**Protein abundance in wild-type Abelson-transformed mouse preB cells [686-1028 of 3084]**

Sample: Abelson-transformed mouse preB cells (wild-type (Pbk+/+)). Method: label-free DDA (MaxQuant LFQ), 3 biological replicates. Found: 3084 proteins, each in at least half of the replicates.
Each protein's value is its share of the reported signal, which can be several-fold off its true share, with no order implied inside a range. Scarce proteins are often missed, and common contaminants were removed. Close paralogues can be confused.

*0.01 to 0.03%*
Acaca (Acetyl-CoA carboxylase 1)
Acadl (Long-chain specific acyl-CoA dehydrogenase, mitochondrial)
Acat1 (Acetyl-CoA acetyltransferase, mitochondrial)
Acp6 (Lysophosphatidic acid phosphatase type 6)
Actr1a (Alpha-centractin)
Ada (Adenosine deaminase)
Adprh (ADP-ribosylhydrolase ARH1)
Afg2a (ATPase family gene 2 protein homolog A)
Akr1a1 (Aldo-keto reductase family 1 member A1)
Aldh9a1 (4-trimethylaminobutyraldehyde dehydrogenase)
Alpl (Alkaline phosphatase, tissue-nonspecific isozyme)
Ap1m1 (AP-1 complex subunit mu-1)
Apobec3 (DNA dC->dU-editing enzyme APOBEC-3)
Arcn1 (Coatomer subunit delta)
Arf4 (ADP-ribosylation factor 4)
Arhgef2 (Rho guanine nucleotide exchange factor 2)
Arid1a (AT-rich interactive domain-containing protein 1A)
Arpc5 (Actin-related protein 2/3 complex subunit 5)
Atad3a (ATPase family AAA domain-containing protein 3A)
Atp1b1 (Sodium/potassium-transporting ATPase subunit beta-1)
Atp5f1c (ATP synthase F(1) complex subunit gamma, mitochondrial)
Atp5mc1/Atp5mc3/Atp5mc2 (ATP synthase F(0) complex subunit C1, mitochondrial)
Atp5mg (ATP synthase F(0) complex subunit g, mitochondrial)
Atp6v1a (V-type proton ATPase catalytic subunit A)
Bag6 (Large proline-rich protein BAG6)
Bax (Apoptosis regulator BAX)
Bcap31 (B-cell receptor-associated protein 31)
Bcas2 (Pre-mRNA-splicing factor SPF27)
Bclaf1 (Bcl-2-associated transcription factor 1)
Bdh1 (D-beta-hydroxybutyrate dehydrogenase, mitochondrial)
Btf3 (Transcription factor BTF3)
Casp3 (Caspase-3)
Cbfb (Core-binding factor subunit beta)
Ccar1 (Cell division cycle and apoptosis regulator protein 1)
Ccar2 (Cell cycle and apoptosis regulator protein 2)
Cd5 (T-cell surface glycoprotein CD5)
Cdk2 (Cyclin-dependent kinase 2)
Cdk4 (Cyclin-dependent kinase 4)
Celf2 (CUGBP Elav-like family member 2)
Cherp (Calcium homeostasis endoplasmic reticulum protein)
Chmp4b (Charged multivesicular body protein 4b)
Chordc1 (Cysteine and histidine-rich domain-containing protein 1)
Cisd1 (CDGSH iron-sulfur domain-containing protein 1)
Clint1 (Clathrin interactor 1)
Cluh (Clustered mitochondria protein homolog)
Cmpk1 (UMP-CMP kinase)
Cndp2 (Cytosolic non-specific dipeptidase)
Cnn3 (Calponin-3)
Cnot1 (CCR4-NOT transcription complex subunit 1)
Cope (Coatomer subunit epsilon)
Copg1 (Coatomer subunit gamma-1)
Cops2 (COP9 signalosome complex subunit 2)
Cops4 (COP9 signalosome complex subunit 4)
Cox5b (Cytochrome c oxidase subunit 5B, mitochondrial)
Cplx2 (Complexin-2)
Cpsf6 (Cleavage and polyadenylation specificity factor subunit 6)
Crnkl1 (Crooked neck-like protein 1)
Csk (Tyrosine-protein kinase CSK)
Csnk2b (Casein kinase II subunit beta)
Cstf2 (Cleavage stimulation factor subunit 2)
Ctps1 (CTP synthase 1)
Cul1 (Cullin-1)
Cul3 (Cullin-3)
Cyc1 (Cytochrome c1, heme protein, mitochondrial)
Cycs (Cytochrome c, somatic)
Cyfip2 (Cytoplasmic FMR1-interacting protein 2)
Cyp51a1 (Lanosterol 14-alpha demethylase)
Dazap1 (DAZ-associated protein 1)
Dbnl (Drebrin-like protein)
Dck (Deoxycytidine kinase)
Dcps (m7GpppX diphosphatase)
Dctn1 (Dynactin subunit 1)
Dctn2 (Dynactin subunit 2)
Ddx18 (ATP-dependent RNA helicase DDX18)
Ddx42 (ATP-dependent RNA helicase DDX42)
Dhx36 (ATP-dependent DNA/RNA helicase DHX36)
Dis3 (Exosome complex exonuclease RRP44)
Dld (Dihydrolipoyl dehydrogenase, mitochondrial)
Dlst (Dihydrolipoyllysine-residue succinyltransferase component of 2-oxoglutarate dehydrogenase complex, mitochondrial)
Dnajb11 (DnaJ homolog subfamily B member 11)
Dnajc2 (DnaJ homolog subfamily C member 2)
Dnajc8 (DnaJ homolog subfamily C member 8)
Dock2 (Dedicator of cytokinesis protein 2)
Dock8 (Dedicator of cytokinesis protein 8)
Dynll1/Dynll2 (Dynein light chain 1, cytoplasmic)
Ebf1 (Transcription factor COE1)
Ehd1 (EH domain-containing protein 1)
Eif1ax/Eif1a (Eukaryotic translation initiation factor 1A, X-chromosomal)
Eif3j1/Eif3j2 (Eukaryotic translation initiation factor 3 subunit J-A)
Elmo1 (Engulfment and cell motility protein 1)
Elob (Elongin-B)
Elp1 (Elongator complex protein 1)
Erap1 (Endoplasmic reticulum aminopeptidase 1)
Ercc3 (General transcription and DNA repair factor IIH helicase/translocase subunit XPB)
Erp29 (Endoplasmic reticulum resident protein 29)
Erp44 (Endoplasmic reticulum resident protein 44)
Exosc10 (Exosome complex component 10)
Fam107b (Protein FAM107B)
Fam98b (Protein FAM98B)
Farsa (Phenylalanine--tRNA ligase alpha subunit)
Frg1 (Protein FRG1)
Fubp3 (Far upstream element (FUSE) binding protein 3)
Fxr1 (RNA-binding protein FXR1)
G3bp2 (Ras GTPase-activating protein-binding protein 2)
G6pdx (Glucose-6-phosphate 1-dehydrogenase X)
Galk1 (Galactokinase)
Gfm1 (Elongation factor G, mitochondrial)
Gigyf2 (GRB10-interacting GYF protein 2)
Git2 (ARF GTPase-activating protein GIT2)
Glod4 (Glyoxalase domain-containing protein 4)
Gls (Glutaminase kidney isoform, mitochondrial)
Gnb2 (Guanine nucleotide-binding protein G(I)/G(S)/G(T) subunit beta-2)
Gpd1l (Glycerol-3-phosphate dehydrogenase 1-like protein)
Grpel1 (GrpE protein homolog 1, mitochondrial)
Gtf2i (General transcription factor II-I)
Gtpbp4 (GTP-binding protein 4)
Hadhb (Trifunctional enzyme subunit beta, mitochondrial)
Hat1 (Histone acetyltransferase type B catalytic subunit)
Hcfc1 (Host cell factor 1)
Hdac2 (Histone deacetylase 2)
Heatr1 (HEAT repeat-containing protein 1)
Hells (Lymphocyte-specific helicase)
Hibadh (3-hydroxyisobutyrate dehydrogenase, mitochondrial)
Hk2 (Hexokinase-2)
Hmgb3 (High mobility group protein B3)
Hmox2 (Heme oxygenase 2)
Hnrnpul1 (Heterogeneous nuclear ribonucleoprotein U-like protein 1)
Hsd17b12 (Very-long-chain 3-oxoacyl-CoA reductase)
Hsd17b4 (Peroxisomal multifunctional enzyme type 2)
Hspa14 (Heat shock 70 kDa protein 14)
Hypk (Huntingtin-interacting protein K)
Idh3g (Isocitrate dehydrogenase [NAD] subunit gamma 1, mitochondrial)
Ifi47 (GTP-binding protein)
Igf2bp3 (Insulin-like growth factor 2 mRNA-binding protein 3)
Ikzf1 (DNA-binding protein Ikaros)
Ints7 (Integrator complex subunit 7)
Itpa (Inosine triphosphate pyrophosphatase)
Jpt1 (Jupiter microtubule associated homolog 1)
Kctd12 (BTB/POZ domain-containing protein KCTD12)
Kif2a (Kinesin-like protein KIF2A)
Kif4 (Chromosome-associated kinesin KIF4)
Kif5b (Kinesin-1 heavy chain)
Ktn1 (Kinectin)
Lap3 (Cytosol aminopeptidase)
Lnpk (Endoplasmic reticulum junction formation protein lunapark)
Lonp1 (Lon protease homolog, mitochondrial)
Lrrc47 (Leucine-rich repeat-containing protein 47)
Luc7l3 (Luc7-like protein 3)
Lxn (Latexin)
Mad2l1 (Mitotic spindle assembly checkpoint protein MAD2A)
Map4 (Microtubule-associated protein 4)
Mapk1 (Mitogen-activated protein kinase 1)
Me2 (NAD-dependent malic enzyme, mitochondrial)
Metap2 (Methionine aminopeptidase 2)
Mndal (Myeloid cell nuclear differentiation antigen-like protein)
Mrto4 (mRNA turnover protein 4 homolog)
Msh6 (DNA mismatch repair protein Msh6)
Msi2 (RNA-binding protein Musashi homolog 2)
Mtap (S-methyl-5'-thioadenosine phosphorylase)
Mtdh (Protein LYRIC)
Myg1 (MYG1 exonuclease)
Myl12b/Myl9 (Myosin regulatory light chain 12B)
Myo1c (Unconventional myosin-Ic)
Naa10/Naa11 (N-alpha-acetyltransferase 10)
Nampt (Nicotinamide phosphoribosyltransferase)
Nans (N-acetylneuraminate-9-phosphate synthase)
Napa (Alpha-soluble NSF attachment protein)
Nat10 (RNA cytidine acetyltransferase)
Ncapg (Non-SMC condensin I complex, subunit G)
Ncbp1 (Nuclear cap-binding protein subunit 1)
Ndufv1 (NADH dehydrogenase [ubiquinone] flavoprotein 1, mitochondrial)
Ndufv2 (NADH dehydrogenase [ubiquinone] flavoprotein 2, mitochondrial)
Nherf1 (Na(+)/H(+) exchange regulatory cofactor NHE-RF1)
Nifk (MKI67 FHA domain-interacting nucleolar phosphoprotein)
Nmt1 (Glycylpeptide N-tetradecanoyltransferase 1)
Nolc1 (Nucleolar and coiled-body phosphoprotein 1)
Nop2 (28S rRNA (cytosine-C(5))-methyltransferase)
Nrdc (Nardilysin)
Nt5c2 (Cytosolic purine 5'-nucleotidase)
Nudcd2 (NudC domain-containing protein 2)
Nudt21 (Cleavage and polyadenylation specificity factor subunit 5)
Nup107 (Nuclear pore complex protein Nup107)
Nup133 (Nuclear pore complex protein Nup133)
Nup153 (Nuclear pore complex protein Nup153)
Nup214 (Nuclear pore complex protein Nup214)
Nup50 (Nuclear pore complex protein Nup50)
Nup62 (Nuclear pore glycoprotein p62)
Nup98 (Nuclear pore complex protein Nup98-Nup96)
Nxf1 (Nuclear RNA export factor 1)
Ogdh (2-oxoglutarate dehydrogenase complex component E1)
Ostf1 (Osteoclast-stimulating factor 1)
Pabpn1 (Polyadenylate-binding protein 2)
Pafah1b1 (Platelet-activating factor acetylhydrolase IB subunit beta)
Pcnp (PEST proteolytic signal-containing nuclear protein)
Pdcd5 (Programmed cell death protein 5)
Pdlim1 (PDZ and LIM domain protein 1)
Pds5b (Sister chromatid cohesion protein PDS5 homolog B)
Pfkl (ATP-dependent 6-phosphofructokinase, liver type)
Pgls (6-phosphogluconolactonase)
Pik3ap1 (Phosphoinositide 3-kinase adapter protein 1)
Pitpna (Phosphatidylinositol transfer protein alpha isoform)
Plaa (Phospholipase A-2-activating protein)
Plekha2 (Pleckstrin homology domain-containing family A member 2)
Plk1 (Serine/threonine-protein kinase PLK1)
Pnn (Pinin)
Pold1 (DNA polymerase delta catalytic subunit)
Poldip3 (Polymerase delta-interacting protein 3)
Polr2a (DNA-directed RNA polymerase II subunit RPB1)
Polr2b (DNA-directed RNA polymerase II subunit RPB2)
Ppat (Amidophosphoribosyltransferase)
Ppm1g (Protein phosphatase 1G)
Ppp1r18 (Phostensin)
Ppp2ca/Ppp2cb (Serine/threonine-protein phosphatase 2A catalytic subunit alpha isoform)
Prdx3 (Thioredoxin-dependent peroxide reductase, mitochondrial)
Prdx5 (Peroxiredoxin-5, mitochondrial)
Prkar1a (cAMP-dependent protein kinase type I-alpha regulatory subunit)
Prkcsh (Glucosidase 2 subunit beta)
Prpf3 (U4/U6 small nuclear ribonucleoprotein Prp3)
Prpf40a (Pre-mRNA-processing factor 40 homolog A)
Prpf6 (Pre-mRNA-processing factor 6)
Prrc2c (Protein PRRC2C)
Psma2 (Proteasome subunit alpha type-2)
Psmb6 (Proteasome subunit beta type-6)
Psmb7 (Proteasome subunit beta type-7)
Psmb8 (Proteasome subunit beta type-8)
Psmd14 (26S proteasome non-ATPase regulatory subunit 14)
Psmd5 (26S proteasome non-ATPase regulatory subunit 5)
Psmd7 (26S proteasome non-ATPase regulatory subunit 7)
Psmd8 (26S proteasome non-ATPase regulatory subunit 8)
Psph (Phosphoserine phosphatase)
Ptbp3 (Polypyrimidine tract-binding protein 3)
Ptgr1 (Prostaglandin reductase 1)
Ptpa (Serine/threonine-protein phosphatase 2A activator)
Pum3 (Pumilio homolog 3)
Pus7 (Pseudouridylate synthase 7 homolog)
Pycr2 (Pyrroline-5-carboxylate reductase 2)
Pygb (Glycogen phosphorylase, brain form)
Qars1 (Glutamine--tRNA ligase)
Rab1a (Ras-related protein Rab-1A)
Rab5c (Ras-related protein Rab-5C)
Rad21 (Double-strand-break repair protein rad21 homolog)
Rap1b (Ras-related protein Rap-1b)
Raver1 (Ribonucleoprotein PTB-binding 1)
Rbm14 (RNA-binding protein 14)
Rbm17 (Splicing factor 45)
Rbm25 (RNA-binding protein 25)
Rdx (Radixin)
Rfc4 (Replication factor C subunit 4)
Rhoa/Rhoc (Transforming protein RhoA)
Rnh1 (Ribonuclease inhibitor)
Rnmt (mRNA cap guanine-N(7) methyltransferase)
Rnps1 (RNA-binding protein with serine-rich domain 1)
Rpa2 (Replication protein A 32 kDa subunit)
Rpf2 (Ribosome production factor 2 homolog)
Rpl36 (Large ribosomal subunit protein eL36)
Rpl37a (Large ribosomal subunit protein eL43)
Rpl38 (Large ribosomal subunit protein eL38)
Rplp1 (Large ribosomal subunit protein P1)
Rras2 (Ras-related protein R-Ras2)
Rrp12 (RRP12-like protein)
RTRAF (RNA transcription, translation and transport factor protein)
Sart1 (U4/U6.U5 tri-snRNP-associated protein 1)
Sdhb (Succinate dehydrogenase [ubiquinone] iron-sulfur subunit, mitochondrial)
Sec23b (Protein transport protein Sec23B)
Sec31a (Protein transport protein Sec31A)
Septin2 (Septin-2)
Septin6 (Septin-6)
Septin9 (Septin-9)
Sfxn1 (Sideroflexin-1)
Sh3bgrl (Adapter Sh3bgrl)
Skp1 (S-phase kinase-associated protein 1)
Slc16a1 (Monocarboxylate transporter 1)
Slc25a4 (ADP/ATP translocase 1)
Slc7a5 (Large neutral amino acids transporter small subunit 1)
Smarcd2 (SWI/SNF-related matrix-associated actin-dependent regulator of chromatin subfamily D member 2)
Smu1 (WD40 repeat-containing protein SMU1)
Snrnp40 (U5 small nuclear ribonucleoprotein 40 kDa protein)
Snrpa (U1 small nuclear ribonucleoprotein A)
Snrpb/Snrpn (Small nuclear ribonucleoprotein-associated protein B)
Snrpg (Small nuclear ribonucleoprotein G)
Snu13 (NHP2-like protein 1)
Snw1 (SNW domain-containing protein 1)
Snx1 (Sorting nexin-1)
Sod1 (Superoxide dismutase [Cu-Zn])
Son (Protein SON)
Sptan1 (Spectrin alpha chain, non-erythrocytic 1)
Sptbn1 (Spectrin beta chain, non-erythrocytic 1)
Srp68 (Signal recognition particle subunit SRP68)
Srp72 (Signal recognition particle subunit SRP72)
Srsf11 (Serine and arginine-rich splicing factor 11)
Srsf9 (Serine/arginine-rich splicing factor 9)
Ssr1 (Translocon-associated protein subunit alpha)
Stk24 (Serine/threonine-protein kinase 24)
Stk4 (Serine/threonine-protein kinase 4)
Stt3a (Dolichyl-diphosphooligosaccharide--protein glycosyltransferase subunit STT3A)
Suclg2 (Succinate--CoA ligase [GDP-forming] subunit beta, mitochondrial)
Sugt1 (Protein SGT1 homolog)
Sumo1 (Small ubiquitin-related modifier 1)
Syk (Tyrosine-protein kinase SYK)
Tarbp1 (tRNA (guanosine(18)-2'-O)-methyltransferase TARBP1)
Tbca (Tubulin-specific chaperone A)
Tcea1 (Transcription elongation factor A protein 1)
Tcerg1 (Transcription elongation regulator 1)
Tcof1 (Treacle protein)
Tfg (TFG protein)
Timm50 (Mitochondrial import inner membrane translocase subunit TIM50)
Tmed10 (Transmembrane emp24 domain-containing protein 10)
Tmsb10/Tmsb4x (Thymosin beta-10)
Tomm34 (Mitochondrial import receptor subunit TOM34)
Tomm40 (Mitochondrial import receptor subunit TOM40 homolog)
Tomm70 (Mitochondrial import receptor subunit TOM70)
Tpm3 (Tropomyosin alpha-3 chain)
Trmt112 (Multifunctional methyltransferase subunit TRM112-like protein)
Ttll12 (Tubulin--tyrosine ligase-like protein 12)
Tuba4a (Tubulin alpha-4A chain)
Twf2 (Twinfilin-2)
U2surp (U2 snRNP-associated SURP motif-containing protein)
Uba6 (Ubiquitin-like modifier-activating enzyme 6)
Ube2d2/Ube2d3/Ube2d1/… (Ubiquitin-conjugating enzyme E2 D2)
Ube2i (SUMO-conjugating enzyme UBC9)
Ube2k (Ubiquitin-conjugating enzyme E2 K)
Ube2m (NEDD8-conjugating enzyme Ubc12)
Ube2s (Ubiquitin-conjugating enzyme E2 S)
Ube3a (Ubiquitin-protein ligase E3A)
Ubqln1 (Ubiquilin-1)
Ubtf (Nucleolar transcription factor 1)
Uchl3/Uchl4 (Ubiquitin carboxyl-terminal hydrolase isozyme L3)
Uggt1 (UDP-glucose:glycoprotein glucosyltransferase 1)
Uqcrfs1 (Cytochrome b-c1 complex subunit Rieske, mitochondrial)
Usp39 (Ubiquitin carboxyl-terminal hydrolase 39)
Vapa (Vesicle-associated membrane protein-associated protein A)
Vasp (Vasodilator-stimulated phosphoprotein)
Vav1 (Proto-oncogene vav)
Vrk1 (Serine/threonine-protein kinase VRK1)
Wars1 (Tryptophan--tRNA ligase, cytoplasmic)
Wdr12 (Ribosome biogenesis protein WDR12)
Wdr77 (Methylosome protein WDR77)
Xpnpep1 (Xaa-Pro aminopeptidase 1)
Ythdf2 (YTH domain-containing family protein 2)
Ythdf3 (YTH domain-containing family protein 3)
Zc3hav1 (Zinc finger CCCH-type antiviral protein 1)
Znf207 (BUB3-interacting and GLEBS motif-containing protein ZNF207)
Znf638 (Zinc finger protein 638)